Title: PI 32:2

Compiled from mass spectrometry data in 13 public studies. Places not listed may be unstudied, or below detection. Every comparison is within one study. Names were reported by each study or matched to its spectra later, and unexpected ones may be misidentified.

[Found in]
head (Drosophila melanogaster) — 2 studies
brain (Mus musculus) — 2 studies
HEK293 cells (Homo sapiens) — 1 study
blood plasma (Homo sapiens) — 1 study
hepatocytes (Homo sapiens) — 1 study
thyroid (Homo sapiens) — 1 study
HCT116 spheroids (Homo sapiens) — 1 study
HT-29 spheroids (Homo sapiens) — 1 study
brown adipose tissue (Mus musculus) — 1 study
ear skin (Mus musculus) — 1 study
small intestine (Mus musculus) — 1 study
cerebral cortex (Mus musculus) — 1 study
liver (Mus musculus) — 1 study
skeletal muscle (Mus musculus) — 1 study
blood serum (Mus musculus) — 1 study
spleen (Mus musculus) — 1 study
white adipose tissue (Mus musculus) — 1 study
CH12 cells (Mus musculus) — 1 study
Neuro2A cells (Mus musculus) — 1 study

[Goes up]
deoxycholic acid in drinking water vs plain water, both on chow diet [serum of adult male C57BL/6 mice]: 2.5-fold (n=11)
cerulenin (IC50, 48 h) vs control [human HCT 116 colorectal cancer spheroids]: 2-fold (n=5)

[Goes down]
high-fat diet vs chow diet, both with plain water [serum of adult male C57BL/6 mice]: 1.7-fold (n=11)
esophageal adenocarcinoma vs healthy normal esophagus [esophageal biopsy tissue from patients]: 5.5-fold (n=10)
fatty acid-enriched medium vs untreated [cultured primary human hepatocytes]: 4.4-fold (n=4)